Serpin B5 (SERPINB5), Homo sapiens [P36952] (entries 1 to 192 of 384)

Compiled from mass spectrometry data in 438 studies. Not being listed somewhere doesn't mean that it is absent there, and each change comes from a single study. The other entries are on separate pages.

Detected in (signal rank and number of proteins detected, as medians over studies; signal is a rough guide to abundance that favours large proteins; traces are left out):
• cultured breast cell line; #21 of 6900 (1 study)
• organotypic epidermis; #33 of 6700 (1 study)
• epidermis of skin equivalent; #28 of 3700 (1 study)
• bronchial epithelial cells (Homo sapiens with Severe acute respiratory syndrome-related coronavirus); #37 of 5400 (1 study)
• skin organoid epidermis; #44 of 7100 (1 study)
• bronchial epithelial cells (Homo sapiens with Severe acute respiratory syndrome coronavirus 2); #46 of 5400 (1 study)
• SW48 cells; #37 of 3400 (1 study)
• HaCaT cells (Homo sapiens with Human alphaherpesvirus 1); #52 of 5800 (1 study)
• N/TERT keratinocytes; #47 of 4700 (1 study)
• keratinocytes; #52 of 4100 (6 studies, 36 to 370)
• HPDE cells; #41 of 2500 (1 study)
• urothelial cells (Homo sapiens with BK polyomavirus); #73 of 7500 (1 study)
• urothelial cells; #75 of 7500 (1 study)
• HBEC3-KT cells; #62 of 4600 (1 study)
• HaCaT cells; #48 of 2300 (10 studies, middle half 40 to 56)
• luminal progenitor cells; #84 of 5800 (1 study)
• MCF10A cells; #69 of 3400 (11 studies, middle half 50 to 130)
• Hs 766T cells; #60 of 2400 (2 studies, 56 to 65)
• limbal epithelial stem cells; #81 of 4100 (1 study)
• bronchial epithelial cells; #79 of 3700 (3 studies, 33 to 350)
• stratum corneum; #84 of 3500 (1 study)
• HGEK-16 gingival keratinocytes (Homo sapiens with Aggregatibacter aphrophilus); #82 of 3300 (1 study)
• OKF6/TERT1 cells; #99 of 4100 (1 study)
• HGEK-16 gingival keratinocytes (Homo sapiens with Aggregatibacter aphrophilus with Aggregatibacter actinomycetemcomitans); #90 of 3300 (1 study)
• HGEK-16 gingival keratinocytes (Homo sapiens with Aggregatibacter actinomycetemcomitans); #93 of 3300 (1 study)
• head and neck squamous cell carcinoma tumor; #160 of 9200 (1 study)
• HPAF-II cells; #110 of 3800 (2 studies, 42 to 180)
• LS180 cells; #180 of 11000 (1 study)
• HGEK-16 gingival keratinocytes; #100 of 3100 (1 study)
• epidermal keratinocytes; #100 of 2900 (3 studies, 49 to 360)
• QH cells; #110 of 3500 (1 study)
• gingiva; #72 of 1400 (1 study)
• BxPC-3 cells; #100 of 2800 (4 studies, 70 to 200)
• tumor interstitial fluid; #72 of 1400 (2 studies, 69 to 76)
• SCC61 cells; #110 of 3300 (1 study)
• AsPC-1 cells; #140 of 4000 (3 studies, 130 to 260)
• SNU-C5 cells (Homo sapiens with Escherichia coli); #230 of 9100 (1 study)
• KM12SM cells; #200 of 6700 (1 study)
• MKN cells; #120 of 2200 (1 study)
• nasal epithelium ALI culture (Homo sapiens with Severe acute respiratory syndrome coronavirus 2); #160 of 4300 (1 study)
• gingival crevicular fluid (Homo sapiens with microbial community); #120 of 2500 (1 study)
• SNU-C5 cells; #220 of 8000 (1 study)
• epidermis; #110 of 1900 (5 studies, 48 to 320)
• EGI-1 cells; #210 of 5800 (1 study)
• placenta barrier model; #230 of 7000 (1 study)
• alveolar type 2 epithelial cells; #140 of 2600 (1 study)
• buccal epithelial cells; #59 of 440 (1 study)
• nasal epithelium ALI culture; #200 of 4300 (1 study)
• vagina (microbial community with Homo sapiens); #70 of 520 (1 study)
• KM12C cells; #260 of 6800 (1 study)
• SW1990 cells; #270 of 7000 (1 study)
• skin; #140 of 1800 (16 studies, middle half 94 to 190)
• SCC13 cells; #220 of 4400 (1 study)
• colorectal cancer organoids; #260 of 6200 (3 studies, 96 to 2100)
• SCaBER cells; #250 of 5400 (1 study)
• anus; #170 of 2600 (1 study)
• esophageal epithelium; #180 of 2500 (1 study)
• air-liquid interface bronchial epithelial cultures (Homo sapiens with Rhinovirus C); #170 of 1900 (1 study)
• SQ20B cells; #220 of 3200 (1 study)
• HPAC cells; #200 of 2400 (3 studies, 170 to 200)
• JSQ-3 cells; #230 of 3300 (1 study)
• pericytes; #330 of 6500 (1 study)
• patient-derived tumoroids; #340 of 6600 (1 study)
• EBC-1 cells; #290 of 5000 (2 studies, 220 to 360)
• KM12L4a cells; #310 of 5600 (1 study)
• OE19 cells; #240 of 3200 (1 study)
• hair shaft; #87 of 440 (3 studies, 71 to 89)
• ocular surface; #170 of 1600 (1 study)
• tear fluid; #200 of 2100 (8 studies, middle half 140 to 230)
• GP2d cells; #340 of 6200 (1 study)
• tear fluid and conjunctival cells; #150 of 1100 (1 study)
• uterine fluid; #220 of 2400 (1 study)
• esophagus; #260 of 3400 (5 studies, 61 to 660)
• PC-3 cells; #380 of 6400 (9 studies, middle half 320 to 590)
• saliva (microbial community with Homo sapiens); #170 of 1200 (2 studies)
• CFPAC-1 cells; #230 of 2200 (2 studies, 200 to 260)
• NCI-H1568 cells; #420 of 7200 (1 study)
• saliva; #120 of 540 (13 studies, middle half 82 to 180)
• BEAS-2B cells; #160 of 970 (1 study)
• pancreatic ductal adenocarcinoma cells; #190 of 1400 (1 study)
• KYSE-270 cells; #460 of 8300 (1 study)
• pericytes (Homo sapiens with Severe acute respiratory syndrome coronavirus 2); #420 of 6500 (1 study)
• pericytes (Homo sapiens with Human immunodeficiency virus 1 with Severe acute respiratory syndrome coronavirus 2); #430 of 6500 (1 study)
• oral squamous cell carcinoma; #370 of 4600 (1 study)
• sputum; #240 of 1800 (3 studies, 140 to 1200)
• CuFi-5 cells; #340 of 3700 (1 study)
• intestinal epithelial cell monolayers; #420 of 5500 (1 study)
• dermal interstitial fluid; #210 of 1300 (1 study)
• pancreatic cancer cell lines; #360 of 3500 (1 study)
• A431 cells; #480 of 6200 (4 studies, 150 to 1100)
• jejunal enteroids; #500 of 6700 (1 study)
• KM12 cells; #460 of 5500 (2 studies, 370 to 550)
• enteroids; #490 of 6300 (1 study)
• mammary epithelial and breast cancer cell lines; #410 of 4300 (1 study)
• H292 cells; #260 of 1700 (1 study)
• gastric tumor tissue; #250 of 1500 (1 study)
• NCI-H292 cells; #300 of 2000 (1 study)
• pancreatic tumor epithelium; #370 of 3200 (1 study)
• Capan-2 cells; #330 of 2400 (3 studies, 200 to 480)
• gingival crevicular fluid; #200 of 880 (1 study)
• OE33 cells; #460 of 4600 (2 studies, 400 to 530)
• colon organoids; #400 of 3300 (3 studies, 97 to 1400)
• RT-112 cells; #350 of 2600 (2 studies, 290 to 410)
• oral squamous cell carcinoma tissue; #290 of 1700 (1 study)
• cervix; #150 of 460 (1 study)
• upper respiratory tract swabs (Homo sapiens with Severe acute respiratory syndrome coronavirus 2); #250 of 1200 (1 study)
• Calu-3 cells (Homo sapiens with Severe acute respiratory syndrome coronavirus 2); #610 of 7400 (4 studies, 460 to 900)
• skin tumor; #420 of 3500 (2 studies, 360 to 490)
• N/TERT-1 keratinocytes; #610 of 6900 (1 study)
• BPH1 cells; #290 of 1600 (1 study)
• urothelial tumoroids; #460 of 3800 (1 study)
• inner limiting membrane; #190 of 670 (1 study)
• LN-229 cells; #400 of 2900 (1 study)
• SCC-25 cells; #430 of 3300 (1 study)
• SiHa cells (Homo sapiens with Human papillomavirus type 16); #480 of 3900 (1 study)
• AGS cells; #550 of 5200 (2 studies, 530 to 560)
• MDA-MB-415 cells; #490 of 4000 (1 study)
• urothelial tumor cells; #480 of 3700 (1 study)
• transplanted colon organoids; #540 of 4700 (1 study)
• Huh7 cells (Homo sapiens with Severe acute respiratory syndrome coronavirus 2); #530 of 4200 (1 study)
• low-grade serous ovarian carcinoma cell lines; #640 of 5500 (1 study)
• ileum; #520 of 3500 (1 study)
• dermis; #420 of 2300 (3 studies, 140 to 1400)
• HCC1937 cells; #600 of 4100 (1 study)
• pancreatic tumor; #680 of 5100 (4 studies, 570 to 1800)
• A431/CCKBR cells; #570 of 3500 (1 study)
• trophoblast stem cells; #630 of 4400 (1 study)
• gastric cancer cell lines; #840 of 7500 (1 study)
• LNCaP AI cells; #800 of 6700 (1 study)
• prostate cancer cells; #830 of 7100 (3 studies, 720 to 1700)
• urine; #440 of 2000 (3 studies, 370 to 850)
• Calu-3 cells; #850 of 7400 (2 studies, 620 to 1100)
• urinary bladder; #550 of 3100 (2 studies, 120 to 980)
• PC-3 and PC-3M cells; #530 of 2600 (1 study)
• Caki-2 cells; #600 of 3300 (1 study)
• skin epidermis; #160 of 240 (1 study)
• SW1463 cells; #1000 of 8600 (1 study)
• HBLAK cells; #540 of 2400 (1 study)
• cervical squamous cell carcinoma cells; #900 of 6300 (1 study)
• colon cancer cells; #890 of 6100 (1 study)
• 1321N1 cells; #1200 of 11000 (1 study)
• SUM159PT cells; #880 of 6000 (4 studies, 500 to 1200)
• CaOV3 cells; #830 of 5000 (1 study)
• nasal secretions; #440 of 1400 (1 study)
• LS1034 cells; #1100 of 7900 (1 study)
• colorectal tumor; #750 of 4000 (5 studies, 710 to 1200)
• skin dermal-epidermal junction; #370 of 920 (1 study)
• outer foreskin; #300 of 600 (1 study)
• arterial media; #330 of 670 (1 study)
• LS174T cells; #920 of 4700 (2 studies, 370 to 1500)
• LM3 cells; #980 of 5300 (1 study)
• breast; #890 of 4200 (4 studies, 450 to 1300)
• gingival epithelial cells; #460 of 1100 (1 study)
• HT-29 cells; #1200 of 7100 (6 studies, 590 to 2500)
• inner foreskin; #330 of 580 (1 study)
• melanoma; #1100 of 6100 (2 studies, 960 to 1200)
• amnion; #680 of 2100 (1 study)
• colorectal adenoma; #1100 of 5200 (2 studies, 970 to 1200)
• jejunal enterocytes; #1200 of 6200 (1 study)
• HT-1080 cells; #1100 of 5000 (5 studies, 960 to 1300)
• tonsil; #950 of 3600 (2 studies, 580 to 1300)
• HCT116 cells; #1200 of 5400 (31 studies, middle half 960 to 1500)
• jejunal mucosa; #1300 of 6400 (1 study)
• cancer cell lines; #1400 of 6600 (1 study)
• nasal mucosa; #1100 of 4000 (1 study)
• sweat; #540 of 920 (2 studies, 500 to 570)
• colon; #1300 of 4800 (3 studies, 570 to 3200)
• VM-Cub-1 cells; #900 of 2400 (1 study)
• gastric tumor stroma; #740 of 1500 (1 study)
• HSC-6 cells; #1100 of 3200 (1 study)
• metastatic pancreatic ductal adenocarcinoma tumor; #1600 of 7000 (1 study)
• SU.86.86 cells; #1700 of 7900 (1 study)
• intracellular in epithelial cells (Pseudomonas aeruginosa with Homo sapiens); #1300 of 4200 (1 study)
• amniotic fluid cells; #820 of 1800 (3 studies, 360 to 880)
• breast cell lines; #960 of 2300 (1 study)
• MKN45 cells; #990 of 2400 (1 study)
• OECM-1 cells; #1600 of 6700 (1 study)
• pancreatic tumor stroma; #890 of 1900 (1 study)
• lung; #1900 of 8800 (3 studies, 1800 to 3300)
• H441 cells; #1800 of 7700 (2 studies, 1200 to 2500)
• dental plaque (microbial community with Homo sapiens); #1100 of 2500 (1 study)
• H460 cells; #1200 of 3000 (1 study)
• NCI-H1975 cells; #1200 of 3000 (1 study)
• pancreatic stroma; #1700 of 5300 (1 study)
• liver metastasis; #1900 of 7000 (1 study)
• honeycomb cyst airway; #1400 of 3500 (1 study)
• NCI-H838 cells; #1300 of 3100 (1 study)
• T24 cells; #1500 of 4400 (4 studies, 450 to 2100)
• rectal cancer; #1500 of 4000 (1 study)
• craniopharyngioma; #1500 of 3600 (1 study)
• Caco-2 cells (Homo sapiens with Severe acute respiratory syndrome coronavirus 2); #2000 of 6300 (2 studies, 1600 to 2300)
• blood serum; #900 of 1300 (1 study)